mitochondrial import inner membrane translocase subunit Tim8 A (XP_003135287.1), Sus scrofa

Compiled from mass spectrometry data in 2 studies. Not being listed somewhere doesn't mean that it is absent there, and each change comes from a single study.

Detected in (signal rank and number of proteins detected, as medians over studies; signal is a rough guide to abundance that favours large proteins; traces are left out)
- heart: #690 of 1300 (2 studies, 570 to 800)
- skeletal muscle (upper arm): #940 of 1600 (1 study)
- skeletal muscle (thigh): #1000 of 1700 (1 study)
- skeletal muscle: #1100 of 1800 (2 studies, 810 to 1300)